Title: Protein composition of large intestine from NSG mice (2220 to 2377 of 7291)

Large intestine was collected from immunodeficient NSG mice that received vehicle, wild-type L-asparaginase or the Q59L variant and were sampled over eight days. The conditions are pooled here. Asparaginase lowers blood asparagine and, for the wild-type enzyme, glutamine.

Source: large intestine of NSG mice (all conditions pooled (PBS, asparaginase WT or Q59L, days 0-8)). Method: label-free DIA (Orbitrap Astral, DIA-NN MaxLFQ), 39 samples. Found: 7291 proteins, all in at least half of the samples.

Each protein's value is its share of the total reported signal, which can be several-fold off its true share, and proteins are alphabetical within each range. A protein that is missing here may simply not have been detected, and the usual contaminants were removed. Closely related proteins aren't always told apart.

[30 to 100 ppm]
{"Gene name": "Aarsd1", "Accession": "Q3THG9", "Description": "Alanyl-tRNA editing protein Aarsd1"}
{"Gene name": "Acad11", "Accession": "Q80XL6", "Description": "Acyl-CoA dehydrogenase family member 11"}
{"Gene name": "Acadsb", "Accession": "Q9DBL1", "Description": "Short/branched chain specific acyl-CoA dehydrogenase, mitochondrial"}
{"Gene name": "Acp5", "Accession": "Q05117", "Description": "Tartrate-resistant acid phosphatase type 5"}
{"Gene name": "Acsf3", "Accession": "Q3URE1", "Description": "Malonate--CoA ligase ACSF3, mitochondrial"}
{"Gene name": "Agfg1", "Accession": "Q8K2K6", "Description": "Arf-GAP domain and FG repeat-containing protein 1"}
{"Gene name": "Agk", "Accession": "Q9ESW4", "Description": "Acylglycerol kinase, mitochondrial"}
{"Gene name": "Arfip2", "Accession": "Q8K221", "Description": "Arfaptin-2"}
{"Gene name": "Arl8a", "Accession": "Q8VEH3", "Description": "ADP-ribosylation factor-like protein 8A"}
{"Gene name": "Atp1a2", "Accession": "Q6PIE5", "Description": "Sodium/potassium-transporting ATPase subunit alpha-2"}
{"Gene name": "Atp5if1", "Accession": "O35143", "Description": "ATPase inhibitor, mitochondrial"}
{"Gene name": "Auh", "Accession": "Q9JLZ3", "Description": "Methylglutaconyl-CoA hydratase, mitochondrial"}
{"Gene name": "Bles03", "Accession": "Q8VD62", "Description": "UPF0696 protein C11orf68 homolog"}
{"Gene name": "Cab39l", "Accession": "Q9DB16", "Description": "Calcium-binding protein 39-like"}
{"Gene name": "Camk2g", "Accession": "Q923T9", "Description": "Calcium/calmodulin-dependent protein kinase type II subunit gamma"}
{"Gene name": "Cbx5", "Accession": "Q61686", "Description": "Chromobox protein homolog 5"}
{"Gene name": "Cd151", "Accession": "O35566", "Description": "CD151 antigen"}
{"Gene name": "Cfb", "Accession": "P04186", "Description": "Complement factor B"}
{"Gene name": "Chl1", "Accession": "P70232", "Description": "Neural cell adhesion molecule L1-like protein"}
{"Gene name": "Chm", "Accession": "Q9QXG2", "Description": "Rab proteins geranylgeranyltransferase component A 1"}
{"Gene name": "Ciapin1", "Accession": "Q8WTY4", "Description": "Anamorsin"}
{"Gene name": "Clcn2", "Accession": "Q9R0A1", "Description": "Chloride channel protein 2"}
{"Gene name": "Clmn", "Accession": "Q8C5W0", "Description": "Calmin"}
{"Gene name": "Clpb", "Accession": "Q60649", "Description": "Mitochondrial disaggregase"}
{"Gene name": "Cnn2", "Accession": "Q08093", "Description": "Calponin-2"}
{"Gene name": "Cnot3", "Accession": "Q8K0V4", "Description": "CCR4-NOT transcription complex subunit 3"}
{"Gene name": "Coa7", "Accession": "Q921H9", "Description": "Cytochrome c oxidase assembly factor 7"}
{"Gene name": "Coasy", "Accession": "Q9DBL7", "Description": "Bifunctional coenzyme A synthase"}
{"Gene name": "Cobll1", "Accession": "Q3UMF0", "Description": "Cordon-bleu protein-like 1"}
{"Gene name": "Colgalt1", "Accession": "Q8K297", "Description": "Procollagen galactosyltransferase 1"}
{"Gene name": "Coq9", "Accession": "Q8K1Z0", "Description": "Ubiquinone biosynthesis protein COQ9, mitochondrial"}
{"Gene name": "Cpq", "Accession": "Q9WVJ3", "Description": "Carboxypeptidase Q"}
{"Gene name": "Cpsf7", "Accession": "Q8BTV2", "Description": "Cleavage and polyadenylation specificity factor subunit 7"}
{"Gene name": "Cyp2d22", "Accession": "Q9JKY7", "Description": "Cytochrome P450"}
{"Gene name": "Dab2", "Accession": "P98078", "Description": "Disabled homolog 2"}
{"Gene name": "Dcakd", "Accession": "Q8BHC4", "Description": "Dephospho-CoA kinase domain-containing protein"}
{"Gene name": "Dctn4", "Accession": "Q8CBY8", "Description": "Dynactin subunit 4"}
{"Gene name": "Ddx23", "Accession": "D3Z0M9", "Description": "Probable ATP-dependent RNA helicase DDX23"}
{"Gene name": "Dnajb1", "Accession": "Q9QYJ3", "Description": "DnaJ homolog subfamily B member 1"}
{"Gene name": "Dnm1", "Accession": "P39053", "Description": "Dynamin-1"}
{"Gene name": "Dpy30", "Accession": "Q99LT0", "Description": "Protein dpy-30 homolog"}
{"Gene name": "Ecsit", "Accession": "Q9QZH6", "Description": "Evolutionarily conserved signaling intermediate in Toll pathway, mitochondrial"}
{"Gene name": "Edf1", "Accession": "Q9JMG1", "Description": "Endothelial differentiation-related factor 1"}
{"Gene name": "Efemp1", "Accession": "Q8BPB5", "Description": "EGF-containing fibulin-like extracellular matrix protein 1"}
{"Gene name": "Eps15l1", "Accession": "Q60902", "Description": "Epidermal growth factor receptor substrate 15-like 1"}
{"Gene name": "Erc1", "Accession": "Q99MI1", "Description": "ELKS/Rab6-interacting/CAST family member 1"}
{"Gene name": "Fam114a1", "Accession": "Q9D281", "Description": "Protein Noxp20"}
{"Gene name": "Fam20b", "Accession": "Q8VCS3", "Description": "Glycosaminoglycan xylosylkinase"}
{"Gene name": "Fmr1", "Accession": "P35922", "Description": "Fragile X messenger ribonucleoprotein 1"}
{"Gene name": "Fnta", "Accession": "Q61239", "Description": "Protein farnesyltransferase/geranylgeranyltransferase type-1 subunit alpha"}
{"Gene name": "Gaa", "Accession": "P70699", "Description": "Lysosomal alpha-glucosidase"}
{"Gene name": "Gatd1", "Accession": "Q8BFQ8", "Description": "Glutamine amidotransferase-like class 1 domain-containing protein 1"}
{"Gene name": "Gng12", "Accession": "Q9DAS9", "Description": "Guanine nucleotide-binding protein G(I)/G(S)/G(O) subunit gamma-12"}
{"Gene name": "Gnl1", "Accession": "P36916", "Description": "Guanine nucleotide-binding protein-like 1"}
{"Gene name": "Gnpat", "Accession": "P98192", "Description": "Dihydroxyacetone phosphate acyltransferase"}
{"Gene name": "Gtf2i", "Accession": "Q9ESZ8", "Description": "General transcription factor II-I"}
{"Gene name": "Gucy2c", "Accession": "Q3UWA6", "Description": "Guanylyl cyclase C"}
{"Gene name": "Gusb", "Accession": "P12265", "Description": "Beta-glucuronidase"}
{"Gene name": "H2-T3", "Accession": "P14432", "Description": "H-2 class I histocompatibility antigen, TLA(B) alpha chain"}
{"Gene name": "Hdac2", "Accession": "P70288", "Description": "Histone deacetylase 2"}
{"Gene name": "Hdgfl2", "Accession": "Q3UMU9", "Description": "Hepatoma-derived growth factor-related protein 2"}
{"Gene name": "Hdhd5", "Accession": "Q91WM2", "Description": "Haloacid dehalogenase-like hydrolase domain-containing 5"}
{"Gene name": "Hscb", "Accession": "Q8K3A0", "Description": "Iron-sulfur cluster co-chaperone protein HscB"}
{"Gene name": "Hsd3b3", "Accession": "P26150", "Description": "3 beta-hydroxysteroid dehydrogenase/Delta 5-->4-isomerase type 3"}
{"Gene name": "Huwe1", "Accession": "Q7TMY8", "Description": "E3 ubiquitin-protein ligase HUWE1"}
{"Gene name": "Iah1", "Accession": "Q9DB29", "Description": "Isoamyl acetate-hydrolyzing esterase 1 homolog"}
{"Gene name": "Ifih1", "Accession": "Q8R5F7", "Description": "Interferon-induced helicase C domain-containing protein 1"}
{"Gene name": "L2hgdh", "Accession": "Q91YP0", "Description": "L-2-hydroxyglutarate dehydrogenase, mitochondrial"}
{"Gene name": "Lactb2", "Accession": "Q99KR3", "Description": "Endoribonuclease LACTB2"}
{"Gene name": "Lamtor1", "Accession": "Q9CQ22", "Description": "Ragulator complex protein LAMTOR1"}
{"Gene name": "Lamtor3", "Accession": "O88653", "Description": "Ragulator complex protein LAMTOR3"}
{"Gene name": "Lipa", "Accession": "Q9Z0M5", "Description": "Lysosomal acid lipase/cholesteryl ester hydrolase"}
{"Gene name": "Ltbp4", "Accession": "Q8K4G1", "Description": "Latent-transforming growth factor beta-binding protein 4"}
{"Gene name": "Man1a1", "Accession": "P45700", "Description": "Mannosyl-oligosaccharide 1,2-alpha-mannosidase IA"}
{"Gene name": "Map1s", "Accession": "Q8C052", "Description": "Microtubule-associated protein 1S"}
{"Gene name": "Mcee", "Accession": "Q9D1I5", "Description": "Methylmalonyl-CoA epimerase, mitochondrial"}
{"Gene name": "Mcfd2", "Accession": "Q8K5B2", "Description": "Multiple coagulation factor deficiency protein 2 homolog"}
{"Gene name": "Mlycd", "Accession": "Q99J39", "Description": "Malonyl-CoA decarboxylase, mitochondrial"}
{"Gene name": "Mocs3", "Accession": "A2BDX3", "Description": "Adenylyltransferase and sulfurtransferase MOCS3"}
{"Gene name": "Mprip", "Accession": "P97434", "Description": "Myosin phosphatase Rho-interacting protein"}
{"Gene name": "Mrc1", "Accession": "Q61830", "Description": "Macrophage mannose receptor 1"}
{"Gene name": "Mrpl21", "Accession": "Q9D1N9", "Description": "Large ribosomal subunit protein bL21m"}
{"Gene name": "Mrpl28", "Accession": "Q9D1B9", "Description": "Large ribosomal subunit protein bL28m"}
{"Gene name": "Mrpl4", "Accession": "Q9DCU6", "Description": "Large ribosomal subunit protein uL4m"}
{"Gene name": "Mrps24", "Accession": "Q9CQV5", "Description": "Small ribosomal subunit protein uS3m"}
{"Gene name": "Mrps30", "Accession": "Q9D0G0", "Description": "Large ribosomal subunit protein mL65"}
{"Gene name": "Mrtfb", "Accession": "P59759", "Description": "Myocardin-related transcription factor B"}
{"Gene name": "Mvd", "Accession": "Q99JF5", "Description": "Diphosphomevalonate decarboxylase"}
{"Gene name": "Myg1", "Accession": "Q9JK81", "Description": "MYG1 exonuclease"}
{"Gene name": "Naa50", "Accession": "Q6PGB6", "Description": "N-alpha-acetyltransferase 50"}
{"Gene name": "Naglu", "Accession": "O88325", "Description": "Alpha-N-acetylglucosaminidase"}
{"Gene name": "Nat2", "Accession": "P50295", "Description": "Arylamine N-acetyltransferase 2"}
{"Gene name": "Ncbp1", "Accession": "Q3UYV9", "Description": "Nuclear cap-binding protein subunit 1"}
{"Gene name": "Nck2", "Accession": "O55033", "Description": "Cytoplasmic protein NCK2"}
{"Gene name": "Ndufaf6", "Accession": "A2AIL4", "Description": "NADH dehydrogenase (ubiquinone) complex I, assembly factor 6"}
{"Gene name": "Nenf", "Accession": "Q9CQ45", "Description": "Neudesin"}
{"Gene name": "Nherf2", "Accession": "Q9JHL1", "Description": "Na(+)/H(+) exchange regulatory cofactor NHE-RF2"}
{"Gene name": "Nhsl3", "Accession": "A2A7S8", "Description": "NHS-like protein 3"}
{"Gene name": "Nmt2", "Accession": "O70311", "Description": "Glycylpeptide N-tetradecanoyltransferase 2"}
{"Gene name": "Nrdc", "Accession": "Q8BHG1", "Description": "Nardilysin"}
{"Gene name": "Nudt3", "Accession": "Q9JI46", "Description": "Diphosphoinositol polyphosphate phosphohydrolase 1"}
{"Gene name": "Nudt5", "Accession": "Q9JKX6", "Description": "ADP-sugar pyrophosphatase"}
{"Gene name": "Numb", "Accession": "Q9QZS3", "Description": "Protein numb homolog"}
{"Gene name": "Os9", "Accession": "Q8K2C7", "Description": "Protein OS-9"}
{"Gene name": "Oxa1l", "Accession": "Q8BGA9", "Description": "Mitochondrial inner membrane protein OXA1L"}
{"Gene name": "Pdcd10", "Accession": "Q8VE70", "Description": "Programmed cell death protein 10"}
{"Gene name": "Pde6d", "Accession": "O55057", "Description": "Retinal rod rhodopsin-sensitive cGMP 3',5'-cyclic phosphodiesterase subunit delta"}
{"Gene name": "Pdk1", "Accession": "Q8BFP9", "Description": "[Pyruvate dehydrogenase (acetyl-transferring)] kinase isozyme 1, mitochondrial"}
{"Gene name": "Pigs", "Accession": "Q6PD26", "Description": "GPI-anchor transamidase component PIGS"}
{"Gene name": "Pip4k2a", "Accession": "O70172", "Description": "Phosphatidylinositol 5-phosphate 4-kinase type-2 alpha"}
{"Gene name": "Pla2g4a", "Accession": "P47713", "Description": "Cytosolic phospholipase A2"}
{"Gene name": "Plaat3", "Accession": "Q8R3U1", "Description": "Phospholipase A and acyltransferase 3"}
{"Gene name": "Plg", "Accession": "P20918", "Description": "Plasminogen"}
{"Gene name": "Poglut3", "Accession": "G5E897", "Description": "Protein O-glucosyltransferase 3"}
{"Gene name": "Ppp3r1", "Accession": "Q63810", "Description": "Calcineurin subunit B type 1"}
{"Gene name": "Ppp6c", "Accession": "Q9CQR6", "Description": "Serine/threonine-protein phosphatase 6 catalytic subunit"}
{"Gene name": "Prkaa1", "Accession": "Q5EG47", "Description": "5'-AMP-activated protein kinase catalytic subunit alpha-1"}
{"Gene name": "Pspc1", "Accession": "Q8R326", "Description": "Paraspeckle component 1"}
{"Gene name": "Rbm17", "Accession": "Q8JZX4", "Description": "Splicing factor 45"}
{"Gene name": "Rcor1", "Accession": "Q8CFE3", "Description": "REST corepressor 1"}
{"Gene name": "Rfk", "Accession": "Q8CFV9", "Description": "Riboflavin kinase"}
{"Gene name": "Rpa2", "Accession": "Q62193", "Description": "Replication protein A 32 kDa subunit"}
{"Gene name": "RtcA", "Accession": "Q9D7H3", "Description": "RNA 3'-terminal phosphate cyclase"}
{"Gene name": "Saa1", "Accession": "P05366", "Description": "Serum amyloid A-1 protein"}
{"Gene name": "Sec63", "Accession": "Q8VHE0", "Description": "Translocation protein SEC63 homolog"}
{"Gene name": "Setd3", "Accession": "Q91WC0", "Description": "Actin-histidine N-methyltransferase"}
{"Gene name": "Sgce", "Accession": "O70258", "Description": "Epsilon-sarcoglycan"}
{"Gene name": "Sgsm3", "Accession": "Q8VCZ6", "Description": "Small G protein signaling modulator 3"}
{"Gene name": "Slc25a22", "Accession": "Q9D6M3", "Description": "Mitochondrial glutamate carrier 1"}
{"Gene name": "Slc35b2", "Accession": "Q91ZN5", "Description": "Adenosine 3'-phospho 5'-phosphosulfate transporter 1"}
{"Gene name": "Smarca4", "Accession": "Q3TKT4", "Description": "SWI/SNF-related matrix-associated actin-dependent regulator of chromatin subfamily A member 4"}
{"Gene name": "Sp100", "Accession": "O35892", "Description": "Nuclear autoantigen Sp-100"}
{"Gene name": "Sparcl1", "Accession": "P70663", "Description": "SPARC-like protein 1"}
{"Gene name": "Srp72", "Accession": "F8VQC1", "Description": "Signal recognition particle subunit SRP72"}
{"Gene name": "Srsf9", "Accession": "Q9D0B0", "Description": "Serine/arginine-rich splicing factor 9"}
{"Gene name": "Stard5", "Accession": "Q9EPQ7", "Description": "StAR-related lipid transfer protein 5"}
{"Gene name": "Stat3", "Accession": "P42227", "Description": "Signal transducer and activator of transcription 3"}
{"Gene name": "Stat5a", "Accession": "P42230", "Description": "Signal transducer and activator of transcription 5A"}
{"Gene name": "Stk10", "Accession": "O55098", "Description": "Serine/threonine-protein kinase 10"}
{"Gene name": "Stx5", "Accession": "Q8K1E0", "Description": "Syntaxin-5"}
{"Gene name": "Supt5h", "Accession": "O55201", "Description": "Transcription elongation factor SPT5"}
{"Gene name": "Tf", "Accession": "Q921I1", "Description": "Serotransferrin"}
{"Gene name": "Thumpd1", "Accession": "Q99J36", "Description": "THUMP domain-containing protein 1"}
{"Gene name": "Tmed5", "Accession": "Q9CXE7", "Description": "Transmembrane emp24 domain-containing protein 5"}
{"Gene name": "Tmem109", "Accession": "Q3UBX0", "Description": "Voltage-gated monoatomic cation channel TMEM109"}
{"Gene name": "Tmf1", "Accession": "B9EKI3", "Description": "TATA element modulatory factor"}
{"Gene name": "Trip10", "Accession": "Q8CJ53", "Description": "Cdc42-interacting protein 4"}
{"Gene name": "Trnt1", "Accession": "Q8K1J6", "Description": "CCA tRNA nucleotidyltransferase 1, mitochondrial"}
{"Gene name": "Tsnax", "Accession": "Q9QZE7", "Description": "Translin-associated protein X"}
{"Gene name": "Tstd1", "Accession": "E9PY03", "Description": "Thiosulfate sulfurtransferase (rhodanese)-like domain containing 1"}
{"Gene name": "Tubb3", "Accession": "Q9ERD7", "Description": "Tubulin beta-3 chain"}
{"Gene name": "Tubgcp6", "Accession": "G5E8P0", "Description": "Gamma-tubulin complex component 6"}
{"Gene name": "Uap1l1", "Accession": "Q3TW96", "Description": "UDP-N-acetylhexosamine pyrophosphorylase-like protein 1"}
{"Gene name": "Uba5", "Accession": "Q8VE47", "Description": "Ubiquitin-like modifier-activating enzyme 5"}
{"Gene name": "Vbp1", "Accession": "P61759", "Description": "Prefoldin subunit 3"}
{"Gene name": "Vcpip1", "Accession": "Q8CDG3", "Description": "Deubiquitinating protein VCPIP1"}
{"Gene name": "Yap1", "Accession": "P46938", "Description": "Transcriptional coactivator YAP1"}
{"Gene name": "Zdhhc13", "Accession": "Q9CWU2", "Description": "Palmitoyltransferase ZDHHC13"}